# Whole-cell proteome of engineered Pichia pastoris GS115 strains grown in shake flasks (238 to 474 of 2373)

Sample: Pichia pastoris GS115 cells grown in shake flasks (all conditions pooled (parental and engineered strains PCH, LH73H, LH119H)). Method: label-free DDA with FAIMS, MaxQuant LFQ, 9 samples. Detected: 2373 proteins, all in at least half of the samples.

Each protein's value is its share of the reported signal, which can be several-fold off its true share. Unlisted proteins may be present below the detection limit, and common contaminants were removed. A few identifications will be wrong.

- PAS_chr3_0432 (5-3 exoribonuclease 1) [810 ppm]
- PAS_chr3_0722 (Fusion protein that is cleaved to yield a ribosomal protein of the small (40S) subunit and ubiquitin) [810 ppm]
- PAS_chr1-1_0226 (Vacuolar proteinase B (YscB), a serine protease of the subtilisin family) [810 ppm]
- PAS_chr4_0613 (Adenylosuccinate synthetase) [800 ppm]
- PAS_chr1-4_0352 (Protein component of the large (60S) ribosomal subunit) [800 ppm]
- PAS_chr2-2_0289 (RRM domain-containing protein) [800 ppm]
- PAS_chr3_0030 (Uncharacterized protein) [780 ppm]
- PAS_chr3_0803 (Vacuolar aminopeptidase) [780 ppm]
- PAS_chr3_0613 (Phosphatase) [770 ppm]
- PAS_chr2-1_0120 (Isocitrate dehydrogenase) [770 ppm]
- PAS_chr2-2_0053 (Phosphomannomutase) [770 ppm]
- PAS_chr1-4_0071 (Superoxide dismutase) [760 ppm]
- PAS_chr3_1087 (Vacuolar aspartyl protease (Proteinase A)) [750 ppm]
- PAS_chr4_0754 (Peroxisomal 2,4-dienoyl-CoA reductase, auxiliary enzyme of fatty acid beta-oxidation) [740 ppm]
- PAS_chr3_0799 (Large subunit of carbamoyl phosphate synthetase) [740 ppm]
- PAS_chr2-2_0168 (Homo-isocitrate dehydrogenase, an NAD-linked mitochondrial enzyme) [730 ppm]
- PAS_chr2-2_0151 (Type II HSP40 co-chaperone that interacts with the HSP70 protein Ssa1p) [730 ppm]
- PAS_chr4_0627 (Plasma membrane localized protein that protects membranes from desiccation) [730 ppm]
- PAS_chr2-1_0488 (Uncharacterized protein) [730 ppm]
- PAS_chr3_0091 (Protein component of the large (60S) ribosomal subunit, nearly identical to Rpl19Ap and has similari) [730 ppm]
- AIM41 (Altered inheritance of mitochondria protein 41, mitochondrial) [730 ppm]
- PAS_chr4_0456 (Protein component of the small (40S) ribosomal subunit) [720 ppm]
- PAS_chr3_0781 (Glycogen [starch] synthase) [720 ppm]
- PAS_chr2-2_0238 (Threonyl-tRNA synthetase) [720 ppm]
- PAS_chr3_0856 (E1 ubiquitin-activating enzyme) [720 ppm]
- PAS_chr4_0709 (Isoleucyl-tRNA synthetase) [710 ppm]
- PAS_chr3_0997 (Cytochrome c1, component of the mitochondrial respiratory chain) [710 ppm]
- PAS_chr4_0120 (Complex1_30kDa domain-containing protein) [710 ppm]
- PAS_chr3_0567 (Peptidyl-prolyl cis-trans isomerase (Cyclophilin)) [700 ppm]
- PAS_chr1-4_0299 (Mitochondrial external NADH dehydrogenase, a type II NAD(P)H:quinone oxidoreductase) [700 ppm]
- PAS_chr1-3_0102 (Heat shock protein that cooperates with Ydj1p (Hsp40) and Ssa1p (Hsp70)) [700 ppm]
- PAS_chr1-1_0389 (Arginosuccinase) [700 ppm]
- PAS_chr3_1114 (Nuclear envelope protein, interacts with GDP-bound Gsp1p and with proteins of the nuclear pore) [700 ppm]
- PAS_chr2-2_0338 (Transaldolase) [690 ppm]
- PAS_chr4_0113 (Aminopeptidase) [690 ppm]
- PAS_chr2-1_0635 (Serine/threonine-protein phosphatase) [690 ppm]
- PAS_chr2-1_0363 (Subunit VIa of cytochrome c oxidase, which is the terminal member of the mitochondrial inner membran) [690 ppm]
- PAS_chr2-1_0137 (Nuclear import receptor, mediates the nuclear localization of proteins involved in mRNA-nucleus expo) [690 ppm]
- PAS_chr2-1_0785 (Long chain fatty acyl-CoA synthetase with a preference for C12:0-C16:0 fatty acids) [680 ppm]
- PAS_chr2-1_0269 (Threonine synthase) [680 ppm]
- PAS_chr1-4_0113 (TPR_REGION domain-containing protein) [670 ppm]
- PAS_chr2-1_0415 (Alpha-isopropylmalate synthase (2-isopropylmalate synthase)) [670 ppm]
- PAS_chr3_0471 (Aspartate-semialdehyde dehydrogenase) [660 ppm]
- PAS_chr2-2_0305 (Putative kinase) [650 ppm]
- PAS_chr1-3_0301 (Uncharacterized protein) [650 ppm]
- PAS_chr3_0362 (Mitochondrial peculiar membrane protein 1) [650 ppm]
- PAS_chr2-2_0382 (Glutathione peroxidase) [640 ppm]
- PAS_chr1-1_0050 (Acetyltransferase component of pyruvate dehydrogenase complex) [640 ppm]
- PAS_chr4_0720 (Transcriptional coactivator) [640 ppm]
- PAS_chr1-4_0371 (Subunit of mitochondrial NADH:ubiquinone oxidoreductase (Complex I)) [640 ppm]
- ADK1 (Adenylate kinase) [640 ppm]
- PAS_chr1-4_0235 (Protein component of the small (40S) ribosomal subunit) [640 ppm]
- PAS_chr1-4_0095 (Aspartyl-tRNA synthetase) [630 ppm]
- PAS_chr1-4_0163 (10 kDa heat shock protein, mitochondrial) [630 ppm]
- PAS_chr2-2_0120 (PCI domain-containing protein) [630 ppm]
- PAS_chr2-1_0850 (Cytochrome b-c1 complex subunit Rieske, mitochondrial) [630 ppm]
- PAS_chr2-2_0186 (Peroxisomal targeting signal receptor) [620 ppm]
- PAS_chr2-2_0430 (Subunit 2 of the ubiquinol cytochrome-c reductase complex) [620 ppm]
- PAS_chr1-4_0588 (Mitochondrial outer membrane protein OM14 C-terminal domain-containing protein) [620 ppm]
- PAS_chr2-2_0126 (Presequence translocated-associated motor subunit PAM17, mitochondrial) [620 ppm]
- PAS_chr4_0050 (Chorismate mutase) [620 ppm]
- PAS_chr1-4_0153 (Alpha-aminoadipate reductase) [610 ppm]
- PAS_FragB_0006 (Synaptobrevin homolog YKT6) [610 ppm]
- PAS_chr1-1_0351 (HTH La-type RNA-binding domain-containing protein) [610 ppm]
- PAS_chr2-1_0684 (Histidinol-phosphate aminotransferase, catalyzes the seventh step in histidine biosynthesis) [610 ppm]
- PAS_chr3_1037 (6,7-dimethyl-8-ribityllumazine synthase) [610 ppm]
- PAS_chr2-2_0147 (GLTP domain-containing protein) [600 ppm]
- PAS_chr1-1_0217 (UCR_hinge domain-containing protein) [600 ppm]
- PAS_chr2-2_0048 (Dihydrolipoyl dehydrogenase) [600 ppm]
- PAS_chr1-4_0674 (ACB domain-containing protein) [600 ppm]
- PAS_chr1-1_0330 (MICOS complex subunit MIC10) [600 ppm]
- PAS_chr3_0562 (Elongation factor Tu) [590 ppm]
- PAS_chr1-4_0567 (Proteasome subunit beta) [590 ppm]
- PAS_chr3_0340 (Subunit of the core complex of translation initiation factor 3(EIF3)) [590 ppm]
- PAS_chr2-1_0423 (Dolichyl-diphosphooligosaccharide--protein glycosyltransferase subunit WBP1) [580 ppm]
- PAS_chr3_1199 (Subunit of mitochondrial NADH:ubiquinone oxidoreductase (Complex I)) [580 ppm]
- PAS_chr1-1_0036 (Hsp70 protein that interacts with Zuo1p (A DnaJ homolog) to form a ribosome-associated complex) [580 ppm]
- PAS_chr2-2_0162 (Adenosine kinase) [580 ppm]
- PAS_chr1-4_0367 (C-5 sterol desaturase, catalyzes the introduction of a C-5(6) double bond into episterol) [580 ppm]
- PAS_chr2-2_0462 (NADH dehydrogenase [ubiquinone] flavoprotein 1, mitochondrial) [580 ppm]
- PAS_chr1-1_0313 (Homocitrate synthase) [580 ppm]
- PAS_chr1-4_0003 (Diphosphomevalonate decarboxylase) [570 ppm]
- PAS_chr1-4_0234 (ATP phosphoribosyltransferase) [570 ppm]
- PAS_chr3_0949 (Lysine--tRNA ligase) [570 ppm]
- PAS_chr1-4_0254 (Dihydrolipoamide dehydrogenase (E3)-binding protein (E3BP)) [570 ppm]
- PAS_c131_0021 (Vacuolar proton pump subunit B) [570 ppm]
- PAS_chr3_0059 (Subunit f of the F0 sector of mitochondrial F1F0 ATP synthase, which is a large, evolutionarily cons) [570 ppm]
- PAS_chr1-1_0283 (Protein component of the small (40S) ribosomal subunit) [560 ppm]
- PAS_chr1-4_0295 (Fatty acid synthase subunit alpha) [560 ppm]
- PAS_chr2-2_0407 (Succinate--CoA ligase) [560 ppm]
- PAS_chr3_1011 (Glutathione reductase) [560 ppm]
- PAS_chr3_0144 (Phenylalanyl-tRNA synthetase beta subunit) [560 ppm]
- PAS_chr1-4_0049 (Homoserine dehydrogenase) [540 ppm]
- PAS_chr3_0167 (3,4-dihydroxy-2-butanone 4-phosphate synthase) [540 ppm]
- PAS_chr1-3_0128 (Probable di-and tri-peptidase) [540 ppm]
- PAS_chr3_0972 (Cytoplasmic mRNA cap binding protein) [540 ppm]
- PAS_chr2-1_0731 (Protein that binds tRNA and methionyl-and glutamyl-tRNA synthetases (Mes1p and Gus1p)) [540 ppm]
- PAS_chr4_0208 (N-terminally acetylated protein component of the large (60S) ribosomal subunit, binds to 5.8 S rRNA) [540 ppm]
- PAS_chr3_0808 (Complex1_49kDa domain-containing protein) [540 ppm]
- SAR1 (Small COPII coat GTPase SAR1) [530 ppm]
- PAS_chr1-4_0272 (GrpE protein homolog) [530 ppm]
- PAS_chr1-4_0297 (Suppressor protein STM1) [530 ppm]
- PAS_chr4_0587 (Serine hydroxymethyltransferase) [530 ppm]
- PAS_chr3_0150 (GTP-binding protein of the rho subfamily of Ras-like proteins, involved in establishment of cell pol) [520 ppm]
- PAS_chr4_0814 (Primary rRNA-binding ribosomal protein component of the large (60S) ribosomal subunit) [520 ppm]
- PAS_chr3_0819 (Subunit g of the mitochondrial F1F0 ATP synthase) [520 ppm]
- PAS_chr3_0085 (Phosphoribosylaminoimidazole carboxylase) [510 ppm]
- PAS_chr4_0580 (Isocitrate dehydrogenase) [510 ppm]
- PAS_chr1-4_0463 (Seryl-tRNA synthetase) [510 ppm]
- PAS_chr2-1_0307 (Amine oxidase) [500 ppm]
- PAS_chr4_0422 (Cytochrome c oxidase subunit) [500 ppm]
- PAS_chr1-4_0593 (Pyruvate dehydrogenase E1 component subunit beta) [500 ppm]
- PAS_chr3_0039 (3-isopropylmalate dehydrogenase) [490 ppm]
- PAS_chr1-3_0191 (GMP synthase [glutamine-hydrolyzing]) [490 ppm]
- PAS_chr2-1_0626 (D-fructose-6-phosphate amidotransferase) [490 ppm]
- PAS_chr1-4_0480 (Essential protein with two zinc fingers, present in the nucleus of growing cells) [490 ppm]
- RPE (Ribulose-5-phosphate-3-epimerase) [490 ppm]
- PAS_chr2-2_0380 (Aminopeptidase) [490 ppm]
- PAS_chr3_0376 (Diadenosine tetraphosphate synthetase) [480 ppm]
- PAS_chr4_0355 (NADH-ubiquinone oxidoreductase) [480 ppm]
- PAS_chr1-4_0699 (Abhydrolase_3 domain-containing protein) [480 ppm]
- PAS_chr2-1_0218 (Uncharacterized protein) [480 ppm]
- PAS_chr3_0691 (Possible chaperone and cysteine protease with similarity to E. coli Hsp31) [480 ppm]
- PAS_chr4_0192 (Flavin-containing monooxygenase) [480 ppm]
- PAS_chr4_0112 (Threonine aldolase) [480 ppm]
- PAS_chr4_0201 (Essential ATP-dependent RNA helicase of the DEAD-box protein family) [480 ppm]
- PAS_chr4_0140 (ATP-dependent DEAD (Asp-Glu-Ala-Asp)-box RNA helicase) [470 ppm]
- PAS_chr2-2_0172 (Protein that interacts with mitotic cyclin Clb2p) [470 ppm]
- OLA1 (Obg-like ATPase 1) [470 ppm]
- PAS_chr3_1188 (NAD(P)-bd_dom domain-containing protein) [470 ppm]
- PAS_chr4_0248 (Branched-chain-amino-acid aminotransferase) [470 ppm]
- PAS_chr4_0185 (Nucleolar protein that binds nuclear localization sequences) [470 ppm]
- PAS_chr4_0733 (Succinate dehydrogenase [ubiquinone] flavoprotein subunit, mitochondrial) [470 ppm]
- PAS_chr1-4_0347 (Dipeptidyl peptidase 3) [470 ppm]
- PAS_chr1-4_0117 (Proteasome subunit beta) [470 ppm]
- PAS_chr3_1111 (Succinate dehydrogenase [ubiquinone] iron-sulfur subunit, mitochondrial) [470 ppm]
- PAS_chr1-4_0313 (Subunit 8 of ubiquinol cytochrome-c reductase complex) [460 ppm]
- PAS_chr1-4_0428 (Component of mRNP complexes associated with polyribosomes) [460 ppm]
- PAS_chr2-1_0776 (Multifunctional enzyme of the peroxisomal fatty acid beta-oxidation pathway) [460 ppm]
- PAS_chr2-1_0173 (Alpha-1,4 glucan phosphorylase) [460 ppm]
- PAS_chr2-1_0093 (GDP-mannose pyrophosphorylase (Mannose-1-phosphate guanyltransferase), synthesizes GDP-mannose from) [460 ppm]
- PAS_chr3_0371 (Sterol 24-C-methyltransferase) [460 ppm]
- PAS_chr2-1_0346 (Methionyl-tRNA synthetase) [460 ppm]
- PAS_chr4_0703 (Imidazole glycerol phosphate synthase hisHF) [450 ppm]
- PAS_chr4_0852 (Mu1-like medium subunit of the clathrin-associated protein complex (AP-1)) [450 ppm]
- PAS_chr3_0633 (Carboxypeptidase) [440 ppm]
- PAS_chr2-1_0592 (Presumed helicase required for RNA polymerase II transcription termination and processing of RNAs) [440 ppm]
- PAS_chr4_0665 (Glutamate-5-semialdehyde dehydrogenase) [440 ppm]
- INT6 (Eukaryotic translation initiation factor 3 subunit E) [440 ppm]
- PAS_chr4_0522 (Tyrosine--tRNA ligase) [440 ppm]
- PAS_chr1-1_0054 (One of six ATPases of the 19S regulatory particle of the 26S proteasome involved in the degradation) [440 ppm]
- PAS_chr2-2_0128 (ATPase component of the RSC chromatin remodeling complex) [440 ppm]
- PAS_chr1-1_0322 (Cytochrome b-c1 complex subunit 7) [430 ppm]
- PAS_chr1-4_0445 (ATP synthase subunit delta, mitochondrial) [430 ppm]
- PAS_chr3_0285 (Glutaminyl-tRNA synthetase) [430 ppm]
- PAS_chr4_0182 (BAR domain-containing protein that localizes to both early and late Golgi vesicles) [430 ppm]
- PAS_chr3_0899 (Homoserine kinase) [420 ppm]
- PAS_chr2-1_0113 (CCT-alpha) [420 ppm]
- PAS_chr2-1_0478 (Deoxyuridine 5-triphosphate nucleotidohydrolase) [420 ppm]
- PAS_chr1-4_0264 (Phosphoglucomutase) [420 ppm]
- PAS_chr4_0193 (NMT1 domain-containing protein) [420 ppm]
- PAS_chr2-1_0580 (Isocitrate dehydrogenase) [420 ppm]
- PAS_chr1-4_0546 (Clathrin heavy chain) [420 ppm]
- PAS_chr3_0223 (Non-ATPase regulatory subunit of the 26S proteasome lid) [420 ppm]
- PAS_chr3_0300 (CCT-theta) [410 ppm]
- PAS_chr2-2_0341 (26S proteasome regulatory subunit RPN11) [410 ppm]
- PAS_chr3_0233 (Proliferating cell nuclear antigen) [410 ppm]
- PAS_chr2-2_0149 (H/ACA ribonucleoprotein complex subunit CBF5) [410 ppm]
- PAS_chr2-1_0864 (Acetohydroxy-acid synthase small subunit) [410 ppm]
- PAS_chr4_0369 (Subunit alpha of assimilatory sulfite reductase) [410 ppm]
- PAS_chr1-4_0598 (Glutamyl-tRNA synthetase) [410 ppm]
- PAS_chr2-1_0368 (3-isopropylmalate dehydratase) [410 ppm]
- PAS_chr4_0393 (Leucyl-tRNA synthetase) [410 ppm]
- PAS_chr3_0754 (Valyl-tRNA synthetase) [400 ppm]
- PAS_chr2-2_0402 (T-complex protein 1 subunit gamma) [400 ppm]
- PAS_c034_0038 (26S proteasome non-ATPase regulatory particle subunit) [400 ppm]
- PAS_chr1-4_0135 (Beta subunit of the translation initiation factor eIF2) [400 ppm]
- PAS_chr3_0482 (Putative alanine transaminase (Glutamic pyruvic transaminase)) [400 ppm]
- PAS_FragB_0024 (NAD(P)-binding protein) [400 ppm]
- PAS_chr2-2_0111 (Glycerol-3-phosphate dehydrogenase) [400 ppm]
- NIP1 (Eukaryotic translation initiation factor 3 subunit C) [400 ppm]
- PAS_FragB_0014 (Mitochondrial DNA replication protein) [400 ppm]
- PAS_chr4_0494 (Regulatory subunit A of the heterotrimeric protein phosphatase 2A) [400 ppm]
- PAS_chr4_0147 (Aromatic aminotransferase II) [390 ppm]
- PAS_chr4_0533 (Tubulin beta chain) [390 ppm]
- PAS_chr2-1_0186 (Tubulin alpha chain) [390 ppm]
- PAS_chr1-1_0459 (Dolichol-phosphate mannosyltransferase subunit 1) [390 ppm]
- PAS_chr2-2_0216 (Type 2C protein phosphatase) [390 ppm]
- PAS_FragB_0077 (Phosphatidylglycerol/phosphatidylinositol transfer protein) [390 ppm]
- PAS_chr1-4_0072 (Co-chaperone that binds to Hsp82p and activates its ATPase activity) [390 ppm]
- PAS_chr3_1162 (Uncharacterized protein) [390 ppm]
- PAS_chr3_0647 (Fumarate hydratase) [380 ppm]
- PAS_FragB_0009 (Glycine cleavage system H protein) [380 ppm]
- PAS_chr4_0094 (40S ribosomal protein S6) [380 ppm]
- PAS_chr2-1_0758 (Calmodulin) [380 ppm]
- PAS_chr2-1_0874 (Uncharacterized protein) [380 ppm]
- PAS_chr3_0612 (Importin subunit alpha) [380 ppm]
- PAS_chr3_1258 (E3 ubiquitin ligase complex SCF subunit) [380 ppm]
- PAS_chr4_0680 (GTP-binding protein) [380 ppm]
- PAS_chr2-1_0282 (Cytosolic ribosome-associated chaperone) [370 ppm]
- PAS_chr4_0922 (SGNH_hydro domain-containing protein) [370 ppm]
- PAS_chr2-2_0067 (Adenylyl cyclase-associated protein) [370 ppm]
- PAS_chr2-2_0496 (Multifunctional fusion protein) [370 ppm]
- PAS_chr4_0645 (Acetylornithine aminotransferase, mitochondrial) [370 ppm]
- PAS_chr1-4_0249 (Biotin carboxylase) [370 ppm]
- PAS_chr3_0166 (Arginyl-tRNA synthetase) [360 ppm]
- PAS_chr3_0898 (26S proteasome regulatory subunit RPN1) [360 ppm]
- PAS_chr1-1_0129 (Epsilon-trimethyllysine 2-oxoglutarate dioxygenase) [360 ppm]
- PAS_chr2-2_0419 (Phosphatidyl synthase) [360 ppm]
- PAS_chr3_0839 (Protein-synthesizing GTPase) [350 ppm]
- PAS_FragD_0027 (Adenosine 5-monophosphoramidase) [350 ppm]
- PAS_chr3_1148 (HAD-like protein) [350 ppm]
- PAS_chr4_0115 (Minor isoform of tropomyosin, binds to and stabilizes actin cables and filaments) [350 ppm]
- PAS_chr2-1_0862 (PALP domain-containing protein) [350 ppm]
- PAS_chr2-2_0229 (Protein component of the large (60S) ribosomal subunit) [350 ppm]
- PAS_chr2-1_0023 (Polysacc_synt_4 domain-containing protein) [350 ppm]
- PAS_chr4_0808 (Histone-glutamine methyltransferase) [350 ppm]
- PAS_chr1-4_0205 (Ubiquitin-like protein of the SUMO family) [350 ppm]
- PAS_chr2-2_0370 (Component (70 kDa) of the TOM (Translocase of outer membrane) complex) [350 ppm]
- PAS_chr1-4_0243 (Threonine dehydratase) [350 ppm]
- PAS_chr3_0831 (Succinate--CoA ligase) [350 ppm]
- PAS_chr1-4_0575 (NADH-ubiquinone oxidoreductase) [350 ppm]
- PAS_chr3_0571 (T-complex protein 1 subunit delta) [350 ppm]
- PAS_chr3_0382 (Mitochondrial intermembrane space protein) [350 ppm]
- PAS_chr2-1_0624 (6-phosphofructo-2-kinase) [350 ppm]
- MIC60 (MICOS complex subunit MIC60) [350 ppm]
- PAS_chr2-2_0243 (Major karyopherin, involved in export of proteins, RNAs, and ribosomal subunits from the nucleus) [350 ppm]
- PAS_chr2-1_0112 (Small rho-like GTPase, essential for establishment and maintenance of cell polarity) [350 ppm]
- PAS_chr2-1_0246 (V-type proton ATPase subunit C) [340 ppm]
- PAS_chr2-1_0679 (Tryptophan synthase) [340 ppm]
- PAS_chr2-2_0294 (Pyruvate dehydrogenase E1 component subunit alpha) [340 ppm]
- PAS_chr1-1_0267 (Peptidyl-prolyl cis-trans isomerase) [340 ppm]
- PEX1 (Peroxisomal ATPase PEX1) [340 ppm]
- PAS_chr4_0794 (Peroxin-14) [340 ppm]
- PAS_chr4_0311 (2-enoyl thioester reductase, member of the medium chain dehydrogenase/reductase family) [340 ppm]
- PAS_chr4_0493 (Putative phosphomutase, contains a region homologous to the active site of phosphomutases) [340 ppm]
- PAS_chr1-4_0368 (Protein kinase required for signal transduction during entry into meiosis) [330 ppm]